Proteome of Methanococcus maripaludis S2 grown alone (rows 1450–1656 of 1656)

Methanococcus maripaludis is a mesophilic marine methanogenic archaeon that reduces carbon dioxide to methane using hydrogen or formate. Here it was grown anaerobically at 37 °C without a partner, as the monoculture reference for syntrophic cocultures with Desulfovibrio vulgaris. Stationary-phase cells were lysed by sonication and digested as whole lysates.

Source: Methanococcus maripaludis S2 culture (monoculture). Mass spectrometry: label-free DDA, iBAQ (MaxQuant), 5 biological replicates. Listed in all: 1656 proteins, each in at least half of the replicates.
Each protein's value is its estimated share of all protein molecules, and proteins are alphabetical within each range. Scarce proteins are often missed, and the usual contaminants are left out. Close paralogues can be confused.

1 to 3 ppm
acsA (Acetyl-coenzyme A synthetase) [Q726Y7] from Nitratidesulfovibrio vulgaris
ade (Adenine deaminase) [Q72EX7] from Nitratidesulfovibrio vulgaris
alaS (Alanine--tRNA ligase) [P61700] from Nitratidesulfovibrio vulgaris
argC (N-acetyl-gamma-glutamyl-phosphate reductase) [Q72ES7] from Nitratidesulfovibrio vulgaris
aspA (Aspartate ammonia-lyase) [Q72AW9] from Nitratidesulfovibrio vulgaris
cheV-3 (Chemotaxis protein CheV) [Q72DD7] from Nitratidesulfovibrio vulgaris
coaD (Phosphopantetheine adenylyltransferase) [Q6LY98] from Methanococcus maripaludis
coaE (Dephospho-CoA kinase) [Q72DA5] from Nitratidesulfovibrio vulgaris
dnaB (Replicative DNA helicase) [Q72DH0] from Nitratidesulfovibrio vulgaris
dnaG (DNA primase) [Q72B49] from Nitratidesulfovibrio vulgaris
DVUA0019 (Site-specific DNA-methyltransferase (adenine-specific)) [Q72WS0] from Nitratidesulfovibrio vulgaris
DVUA0081 (Glycosyl transferase, group 1/2 family protein) [Q72WK8] from Nitratidesulfovibrio vulgaris
DVUA0099 (HAMP domain protein) [Q72WJ0] from Nitratidesulfovibrio vulgaris
DVUA0104 (Type III secretion inner membrane protein, HrcV family) [Q72WI5] from Nitratidesulfovibrio vulgaris
DVUA0118 (Type III secretion protein, YopL family) [Q72WH1] from Nitratidesulfovibrio vulgaris
DVUA0119 (Type 3 secretion system ATPase) [Q72WH0] from Nitratidesulfovibrio vulgaris
DVU_0025 (Histidine kinase) [Q72G36] from Nitratidesulfovibrio vulgaris
DVU_0029 (Hydantoinase/oxoprolinase family protein) [Q72G32] from Nitratidesulfovibrio vulgaris
DVU_0038 (Acyltransferase domain protein) [Q72G23] from Nitratidesulfovibrio vulgaris
DVU_0049 (OmpA family protein) [Q72G14] from Nitratidesulfovibrio vulgaris
DVU_0068 (GTPase) [Q72FZ5] from Nitratidesulfovibrio vulgaris
DVU_0118 (Sigma-54 dependent transcriptional regulator/response regulator) [Q72FU5] from Nitratidesulfovibrio vulgaris
DVU_0249 (Phosphonate ABC transporter, periplasmic phosphonate-binding protein) [Q72FG5] from Nitratidesulfovibrio vulgaris
DVU_0257 (Acetyltransferase, GNAT family) [Q72FF7] from Nitratidesulfovibrio vulgaris
DVU_0295 (Amine oxidase, flavin-containing) [Q72FB9] from Nitratidesulfovibrio vulgaris
DVU_0307 (Flagellar hook protein FlgE) [Q72FA7] from Nitratidesulfovibrio vulgaris
DVU_0342 (NAD-dependent epimerase/dehydratase family protein) [Q72F72] from Nitratidesulfovibrio vulgaris
DVU_0349 (NeuB family protein) [Q72F65] from Nitratidesulfovibrio vulgaris
DVU_0352 (Aminotransferase, DegT/DnrJ/EryC1/StrS family) [Q72F62] from Nitratidesulfovibrio vulgaris
DVU_0357 (Class I SAM-dependent methyltransferase) [Q72F57] from Nitratidesulfovibrio vulgaris
DVU_0379 (Transcriptional regulator, putative) [Q72F36] from Nitratidesulfovibrio vulgaris
DVU_0438 (AcrB/AcrD/AcrF family protein) [Q72EY0] from Nitratidesulfovibrio vulgaris
DVU_0456 (DHH family protein) [Q72EW2] from Nitratidesulfovibrio vulgaris
DVU_0582 (Histidine kinase) [Q72EJ6] from Nitratidesulfovibrio vulgaris
DVU_0608 (Methyl-accepting chemotaxis protein) [Q72EH0] from Nitratidesulfovibrio vulgaris
DVU_0721 (Histidine kinase) [Q72E58] from Nitratidesulfovibrio vulgaris
DVU_0742 (UspA domain-containing protein) [Q72E37] from Nitratidesulfovibrio vulgaris
DVU_0744 (Sigma-54 dependent transcriptional regulator/response regulator) [Q72E35] from Nitratidesulfovibrio vulgaris
DVU_0753 (Amino acid ABC transporter, ATP-binding protein) [Q72E26] from Nitratidesulfovibrio vulgaris
DVU_0897 (RNA modification enzyme, MiaB-family) [Q72DN2] from Nitratidesulfovibrio vulgaris
DVU_0946 (Sigma-54 dependent transcriptional regulator/response regulator) [Q72DI3] from Nitratidesulfovibrio vulgaris
DVU_0961 (DUF748 domain-containing protein) [Q72DG8] from Nitratidesulfovibrio vulgaris
DVU_1021 (SUF system FeS cluster assembly SufBD core domain-containing protein) [Q72DA8] from Nitratidesulfovibrio vulgaris
DVU_1073 (Conserved domain protein) [Q72D56] from Nitratidesulfovibrio vulgaris
DVU_1177 (Uncharacterized protein) [Q72CV6] from Nitratidesulfovibrio vulgaris
DVU_1219 (Uncharacterized protein) [Q72CR4] from Nitratidesulfovibrio vulgaris
DVU_1265 (DUF4124 domain-containing protein) [Q72CL8] from Nitratidesulfovibrio vulgaris
DVU_1266 (Prepilin-type N-terminal cleavage/methylation domain-containing protein) [Q72CL7] from Nitratidesulfovibrio vulgaris
DVU_1281 (YbbR family protein) [Q72CK2] from Nitratidesulfovibrio vulgaris
DVU_1412 (D-isomer specific 2-hydroxyacid dehydrogenase family protein) [Q72C72] from Nitratidesulfovibrio vulgaris
DVU_1430 (Peptidase, M16 family) [Q72C54] from Nitratidesulfovibrio vulgaris
DVU_1589 (Znf/thioredoxin_put domain-containing protein) [Q72BP5] from Nitratidesulfovibrio vulgaris
DVU_1650 (Uncharacterized protein) [Q72BI6] from Nitratidesulfovibrio vulgaris
DVU_1683 (Uncharacterized protein) [Q72BF3] from Nitratidesulfovibrio vulgaris
DVU_1718 (Uncharacterized protein) [Q72BB8] from Nitratidesulfovibrio vulgaris
DVU_1862 (GGDEF domain protein) [Q72AX8] from Nitratidesulfovibrio vulgaris
DVU_1886 (DUF4254 domain-containing protein) [Q72AV4] from Nitratidesulfovibrio vulgaris
DVU_1887 (Damage-control phosphatase ARMT1-like metal-binding domain-containing protein) [Q72AV3] from Nitratidesulfovibrio vulgaris
DVU_1902 (PpiC domain-containing protein) [Q72AT8] from Nitratidesulfovibrio vulgaris
DVU_1958 (Histidine kinase) [Q72AN4] from Nitratidesulfovibrio vulgaris
DVU_1962 (Methyl-accepting chemotaxis protein) [Q72AN0] from Nitratidesulfovibrio vulgaris
DVU_2084 (Oligopeptide-binding protein, putative) [Q72AB3] from Nitratidesulfovibrio vulgaris
DVU_2141 (Nucleic acid-binding protein, putative) [Q72A56] from Nitratidesulfovibrio vulgaris
DVU_2228 (MotB protein, putative) [Q729W9] from Nitratidesulfovibrio vulgaris
DVU_2299 (Glycine/betaine/L-proline ABC transporter, ATP binding protein) [Q729Q1] from Nitratidesulfovibrio vulgaris
DVU_2343 (Amino acid ABC transporter, ATP-binding protein) [Q729K7] from Nitratidesulfovibrio vulgaris
DVU_2365 (DUF1009 domain-containing protein) [Q729I5] from Nitratidesulfovibrio vulgaris
DVU_2412 (Histidine kinase) [Q729D9] from Nitratidesulfovibrio vulgaris
DVU_2432 (Sensory box/GGDEF domain/EAL domain protein) [Q729B9] from Nitratidesulfovibrio vulgaris
DVU_2483 (Cytochrome c family protein) [Q728W9] from Nitratidesulfovibrio vulgaris
DVU_2489 (Late competence development protein ComFB) [Q728W3] from Nitratidesulfovibrio vulgaris
DVU_2491 (ABC transporter, ATP-binding protein) [Q728W1] from Nitratidesulfovibrio vulgaris
DVU_2545 (Alcohol dehydrogenase, iron-containing) [Q728Q8] from Nitratidesulfovibrio vulgaris
DVU_2683 (L-lactate permease) [Q728C1] from Nitratidesulfovibrio vulgaris
DVU_2739 (Phosphoenolpyruvate synthase) [Q727W5] from Nitratidesulfovibrio vulgaris
DVU_2779 (Extracellular solute-binding protein, putative) [Q727S6] from Nitratidesulfovibrio vulgaris
DVU_2805 (Cobalamin synthesis protein/P47K family) [Q727Q0] from Nitratidesulfovibrio vulgaris
DVU_2970 (Acetyltransferase, GNAT family) [Q726Y6] from Nitratidesulfovibrio vulgaris
DVU_2995 (Glycosyl transferase, group 1 family protein) [Q726W1] from Nitratidesulfovibrio vulgaris
DVU_3017 (Conserved domain protein) [Q726T9] from Nitratidesulfovibrio vulgaris
DVU_3037 (Rhodanese-like domain protein) [Q726R9] from Nitratidesulfovibrio vulgaris
DVU_3045 (Histidine kinase) [Q726R1] from Nitratidesulfovibrio vulgaris
DVU_3152 (Histidine kinase) [Q726F6] from Nitratidesulfovibrio vulgaris
DVU_3180 (GGDEF domain protein) [Q726B9] from Nitratidesulfovibrio vulgaris
DVU_3192 (Glycosyl transferase, group 1 family protein) [Q725K2] from Nitratidesulfovibrio vulgaris
DVU_3237 (Phosphoenolpyruvate synthase) [Q725J3] from Nitratidesulfovibrio vulgaris
DVU_3287 (Glycosyl transferase, group 2 family protein) [Q725Y7] from Nitratidesulfovibrio vulgaris
DVU_3292 (Pyridine nucleotide-disulfide oxidoreductase) [Q725Y2] from Nitratidesulfovibrio vulgaris
DVU_3303 (Endopeptidase La) [Q725X1] from Nitratidesulfovibrio vulgaris
DVU_3358 (ParA family protein) [Q725R6] from Nitratidesulfovibrio vulgaris
DVU_3381 (Transcriptional regulatory protein zraR) [Q725P3] from Nitratidesulfovibrio vulgaris
exoA (Exonuclease III) [Q6LYH9] from Methanococcus maripaludis
fabZ (3-hydroxyacyl-[acyl-carrier-protein] dehydratase FabZ) [P61452] from Nitratidesulfovibrio vulgaris
fdhA2 (F420-dependent formate dehydrogenase 2 subunit alpha) [F1SVN3] from Methanococcus maripaludis
fdnG-1 (Formate dehydrogenase, alpha subunit, selenocysteine-containing) [Q72EJ1] from Nitratidesulfovibrio vulgaris
flaK (Preflagellin peptidase) [Q6LZR9] from Methanococcus maripaludis
fmt (Methionyl-tRNA formyltransferase) [Q725Q9] from Nitratidesulfovibrio vulgaris
hemA (Glutamyl-tRNA reductase) [Q72C23] from Nitratidesulfovibrio vulgaris
hjc (Holliday junction resolvase Hjc) [Q6M0D5] from Methanococcus maripaludis
ilvB-1 (Acetolactate synthase) [Q3V893] from Nitratidesulfovibrio vulgaris
lpdA (2-oxoglutarate dehydrogenase, E3 component, lipoamide dehydrogenase) [Q72C61] from Nitratidesulfovibrio vulgaris
lptD (LPS-assembly protein LptD) [Q72DH5] from Nitratidesulfovibrio vulgaris
lysA-2 (Diaminopimelate decarboxylase) [Q728N7] from Nitratidesulfovibrio vulgaris
lysS (Lysine--tRNA ligase) [Q729H5] from Nitratidesulfovibrio vulgaris
metG (Methionine--tRNA ligase) [Q72AE2] from Nitratidesulfovibrio vulgaris
mfd (Transcription-repair-coupling factor) [Q72AT7] from Nitratidesulfovibrio vulgaris
MMP0035 (ATP-grasp domain-containing protein) [Q6M182] from Methanococcus maripaludis
MMP0097 (Transcriptional regulator protein, Helix-turn-helix motif) [Q6M121] from Methanococcus maripaludis
MMP0104 (Polyferredoxin) [Q6M114] from Methanococcus maripaludis
MMP0199 (Conserved hypothetical archaeal protein) [Q6M0S0] from Methanococcus maripaludis
MMP0218 (Uncharacterized protein) [Q6M0Q1] from Methanococcus maripaludis
MMP0307 (Conserved hypothetical archaeal protein) [Q6M0G4] from Methanococcus maripaludis
MMP0332 (AAA_15 domain-containing protein) [Q6M0D9] from Methanococcus maripaludis
MMP0473 (Uncharacterized protein) [Q6M000] from Methanococcus maripaludis
MMP0481 (Abortive phage infection protein C-terminal domain-containing protein) [Q6LZZ2] from Methanococcus maripaludis
MMP0496 (Archaeal glutamate synthase) [Q6LZX7] from Methanococcus maripaludis
MMP0532 (Uncharacterized protein) [Q6LZU1] from Methanococcus maripaludis
MMP0565 (Conserved hypothetical archaeal protein) [Q6LZQ9] from Methanococcus maripaludis
MMP0589 (Uncharacterized protein) [Q6LZN5] from Methanococcus maripaludis
MMP0598 (Archaeal phosphoglycerate mutase-related) [Q6LZM6] from Methanococcus maripaludis
MMP0649 (Carbamoyltransferase) [Q6LZH9] from Methanococcus maripaludis
MMP0768 (Amino_oxidase domain-containing protein) [Q6LZ61] from Methanococcus maripaludis
MMP0783 (N-acetyltransferase domain-containing protein) [Q6LZ46] from Methanococcus maripaludis
MMP1079 (Glycosyl transferase, family 2) [Q6LYB2] from Methanococcus maripaludis
MMP1087 (MoaA/NifB/PqqE/SkfB family radical SAM enzyme) [Q6LYA4] from Methanococcus maripaludis
MMP1141 (Lhr-like RNA helicase) [Q6LY51] from Methanococcus maripaludis
MMP1219 (Putative dinG ATP-dependent helicase) [Q6LXX6] from Methanococcus maripaludis
MMP1263 (Conserved hypothetical archaeal protein) [Q6LXT4] from Methanococcus maripaludis
MMP1380 (Chlorohydrolase) [Q6LXH1] from Methanococcus maripaludis
MMP1581 (Putative DNA helicase) [Q6LWX3] from Methanococcus maripaludis
MMP1597 (PgpA domain-containing protein) [Q6LWV7] from Methanococcus maripaludis
mnmE (tRNA modification GTPase MnmE) [Q72D51] from Nitratidesulfovibrio vulgaris
modC (Molybdenum transport ATP-binding protein modC) [Q6M0R2] from Methanococcus maripaludis
mqnE (Aminodeoxyfutalosine synthase) [Q727U8] from Nitratidesulfovibrio vulgaris
mre11 (DNA double-strand break repair protein Mre11) [P62131] from Methanococcus maripaludis
murD (UDP-N-acetylmuramoylalanine--D-glutamate ligase) [Q728U6] from Nitratidesulfovibrio vulgaris
mutS2 (Endonuclease MutS2) [Q72B48] from Nitratidesulfovibrio vulgaris
obg (GTPase Obg) [Q72DK0] from Nitratidesulfovibrio vulgaris
pgm (Phosphoglucomutase (alpha-D-glucose-1,6-bisphosphate-dependent)) [Q72C56] from Nitratidesulfovibrio vulgaris
pgsA (CDP-diacylglycerol--glycerol-3-phosphate 3-phosphatidyltransferase) [Q72AZ4] from Nitratidesulfovibrio vulgaris
pheT (Phenylalanine--tRNA ligase beta subunit) [Q728S0] from Nitratidesulfovibrio vulgaris
polC (DNA polymerase II large subunit) [Q6M191] from Methanococcus maripaludis
proS (Proline--tRNA ligase) [Q72CD8] from Nitratidesulfovibrio vulgaris
proV (CBS domain:ATP/GTP-binding site motif A (P-loop):ABC transporter:AAA ATPase) [Q6LYW7] from Methanococcus maripaludis
purF (Amidophosphoribosyltransferase) [Q72FQ2] from Nitratidesulfovibrio vulgaris
purM (Phosphoribosylformylglycinamidine cyclo-ligase) [Q72C78] from Nitratidesulfovibrio vulgaris
qrcB (Menaquinone reductase, molybdopterin-binding-like subunit) [Q72E84] from Nitratidesulfovibrio vulgaris
rad50 (DNA double-strand break repair Rad50 ATPase) [P62134] from Methanococcus maripaludis
recJ (Single stranded DNA-specific exonuclease) [Q6LWM7] from Methanococcus maripaludis
relA (GTP pyrophosphokinase) [Q72AB4] from Nitratidesulfovibrio vulgaris
rnr (Ribonuclease R) [Q728Y5] from Nitratidesulfovibrio vulgaris
secA (Protein translocase subunit SecA) [Q72DV4] from Nitratidesulfovibrio vulgaris
speA (Arginine decarboxylase) [Q72F01] from Nitratidesulfovibrio vulgaris
sucCD (Succinate--CoA ligase) [Q72A60] from Nitratidesulfovibrio vulgaris
trpG (Anthranilate synthase, glutamine amidotransferase component) [Q72EV2] from Nitratidesulfovibrio vulgaris
uvrB (UvrABC system protein B) [Q72BN0] from Nitratidesulfovibrio vulgaris
valS (Valine--tRNA ligase) [Q72E47] from Nitratidesulfovibrio vulgaris

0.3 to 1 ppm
cheW-3 (Chemotaxis protein CheW) [Q72AN1]
clpA (ATP-dependent Clp protease, ATP-binding subunit ClpA) [Q72BN3]
coaD (Phosphopantetheine adenylyltransferase) [Q72BV2]
cobI (Precorrin-2 C20-methyltransferase) [Q72ED2]
DVUA0070 (Conserved domain protein) [Q72WL9]
DVUA0113 (Type III secretion protein, YscD family) [Q72WH6]
DVU_0152 (Phosphoenolpyruvate synthase) [Q72FR1]
DVU_0354 (Conserved domain protein) [Q72F60]
DVU_0437 (Efflux transporter, RND family, MFP subunit) [Q72EY1]
DVU_0453 (DNA helicase) [Q72EW5]
DVU_0482 (Sensory box histidine kinase/response regulator) [Q72ET6]
DVU_0540 (Histidine kinase) [Q72EN7]
DVU_0583 (Lipoprotein, putative) [Q72EJ5]
DVU_0687 (Aldehyde:ferredoxin oxidoreductase, tungsten-containing, putative) [Q72E91]
DVU_0755 (Sensor histidine kinase, putative) [Q72E24]
DVU_0815 (AsmA family protein) [Q72DW4]
DVU_0998 (Heptosyltransferase family protein) [Q72DD1]
DVU_1432 (Radical SAM domain protein) [Q72C52]
DVU_1653 (PolyA polymerase family protein) [Q72BI3]
DVU_1757 (Site-specific recombinase, phage integrase family) [Q72B79]
DVU_1893 (Endopeptidase La) [Q72AU7]
DVU_1956 (Heptosyltransferase family protein) [Q72AN6]
DVU_2020 (PglZ domain-containing protein) [Q72AH5]
DVU_2175 (Adenine specific DNA methyltransferase, putative) [Q72A22]
DVU_2371 (N-acetylmuramoyl-L-alanine amidase) [Q729I0]
DVU_2816 (Efflux pump membrane transporter) [Q727N9]
DVU_3000 (Capsule polysaccharide biosynthesis protein) [Q726V6]
DVU_3014 (Asparagine synthetase, glutamine-hydrolyzing) [Q726U2]
DVU_3052 (ABC transporter, ATP-binding protein) [Q726Q4]
DVU_3097 (Outer membrane efflux protein) [Q726L0]
DVU_3201 (Uncharacterized protein) [Q725L2]
fusA-2 (Elongation factor G) [Q72B39]
glgA (Glycogen synthase) [Q729V4]
glnD (Bifunctional uridylyltransferase/uridylyl-removing enzyme) [Q72CQ0]
hel308 (ATP-dependent DNA helicase Hel308) [Q6LYU7] from Methanococcus maripaludis
MMP0499 (HTH arsR-type domain-containing protein) [Q6LZX4] from Methanococcus maripaludis
MMP0710 (Cation-transporting ATPase) [Q6LZB9] from Methanococcus maripaludis
MMP0840 (Transcriptional regulator, TetR Family Member) [Q6LYY9] from Methanococcus maripaludis
nifA-1 (Nif-specific regulatory protein) [Q72AP3]
polA (DNA polymerase I) [Q72ES3]
priL (DNA primase large subunit PriL) [Q6M1A7] from Methanococcus maripaludis
ptsI (Phosphoenolpyruvate-protein phosphotransferase) [Q72DV0]
thiL (Thiamine-monophosphate kinase) [Q6LY67] from Methanococcus maripaludis
wbpG (Putative LPS biosynthesis protein WbpG) [Q6LYB0] from Methanococcus maripaludis

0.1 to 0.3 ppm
DVU_1563 (Histidine kinase) [Q72BS1]
DVU_2240 (Hydantoinase/oxoprolinase family protein) [Q729V7]
DVU_3022 (Histidine kinase) [Q726T4]
DVU_3176 (UDP-glucose/GDP-mannose dehydrogenase family protein) [Q725J7]
lpxB (Lipid-A-disaccharide synthase) [Q72CC2]
MMP1226 (FAD_binding_3 domain-containing protein) [Q6LXX0] from Methanococcus maripaludis